# Cav3 Caveolin-3, Mus musculus

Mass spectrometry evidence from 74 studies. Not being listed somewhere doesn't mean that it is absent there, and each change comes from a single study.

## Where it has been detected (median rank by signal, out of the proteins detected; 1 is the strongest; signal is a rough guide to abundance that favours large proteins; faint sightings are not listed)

flexor digitorum brevis muscle [no. 410 of 1700 (1 study)]
soleus muscle [no. 680 of 4200 (5 studies, 500 to 2800)]
superior mesenteric artery [no. 540 of 2400 (1 study)]
cardiac outflow tract [no. 900 of 6200 (1 study)]
extensor digitorum longus muscle [no. 710 of 3400 (2 studies, 600 to 810)]
heart [no. 1000 of 3800 (28 studies, middle half 650 to 1400)]
tibialis anterior muscle [no. 920 of 3000 (1 study)]
left ventricle [no. 1200 of 4800 (5 studies, 620 to 2400)]
heart infarct border zone [no. 950 of 2900 (1 study)]
cardiomyocytes [no. 1100 of 3900 (2 studies, 1100 to 1200)]
right ventricle [no. 1400 of 4900 (3 studies, 560 to 2600)]
skeletal muscle fibers [no. 800 of 1700 (2 studies, 630 to 980)]
skeletal muscle [no. 1100 of 3300 (9 studies, middle half 880 to 1300)]
thoracic aorta [no. 1900 of 7900 (1 study)]
C2C12 myotubes [no. 1700 of 5300 (2 studies, 500 to 2800)]
gastrocnemius muscle [no. 1600 of 4700 (2 studies, 1500 to 1700)]
heart left ventricle [no. 1600 of 3500 (6 studies, 610 to 2400)]
diaphragm [no. 2400 of 6100 (1 study)]
left atrium [no. 2300 of 5300 (2 studies, 2000 to 2700)]
muscle [no. 1900 of 3500 (2 studies, 1500 to 2400)]
right atrium [no. 2500 of 5500 (2 studies, 1900 to 3000)]
back skin [no. 2000 of 3600 (1 study)]
quadriceps muscle [no. 2300 of 3700 (2 studies, 1400 to 3300)]
colon [no. 3300 of 6600 (2 studies, 1800 to 4800)]
lung [no. 4400 of 8200 (2 studies, 4300 to 4400)]

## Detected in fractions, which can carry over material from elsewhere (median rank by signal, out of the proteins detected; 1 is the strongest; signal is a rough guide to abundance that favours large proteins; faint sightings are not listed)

skeletal muscle, soluble fraction [no. 520 of 3100 (1 study)]
heart left ventricle, soluble fraction [no. 890 of 3800 (1 study)]
heart, membranes [no. 1100 of 4900 (1 study)]

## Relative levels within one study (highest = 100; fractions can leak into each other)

right ventricle 100, right atrium 51, left ventricle 48, left atrium 45

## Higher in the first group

gastrocnemius muscle of adult male mice | muscle-specific Taz knockout vs wild type, both on high-fat control diet | 1.6-fold (n=5)
gastrocnemius muscle of adult male mice | muscle-specific Taz knockout vs wild type, both on high-fat diet with fish oil | 1.7-fold (n=4)
primary myoblasts isolated from mouse gastrocnemius muscle and expanded in culture | ERK inhibitor (24 h) vs DMSO | 6.3-fold (n=3)
triceps muscle of mice | exercise training vs sedentary | 1.7-fold (n=5)

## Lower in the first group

C2C12 mouse myotubes | sorafenib vs DMSO | 3.5-fold (n=3)
heart tissue of mice | heterozygous Chchd10 mutant knock-in vs wild type | 2.7-fold (n=4)
heart of young mice | cardiac-specific Cox10 knockout vs wild type | 1.4-fold (n=5)
hearts of mice | AAV wild-type Rbm20 vs PBS, in wild-type mice | 1.4-fold (n=4)
right ventricle of mice | Pkp2 conditional knockout vs control | 1.6-fold (n=5)
superior mesenteric artery of 14-week-old mice | smooth muscle-specific LRP1 knockout vs wild type | 3.1-fold (n=4)

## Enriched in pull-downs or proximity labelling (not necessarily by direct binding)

anti-Caveolin3 pull-downs from mouse cardiomyocyte cell culture vs anti-IgG pull-downs from mouse cardiomyocyte cell culture | Caveolin3 pull-down vs IgG control | 3.3-fold (n=6)

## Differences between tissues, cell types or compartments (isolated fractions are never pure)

heart tissue of mice | right atrium vs right ventricle | 1.8-fold lower (n=3)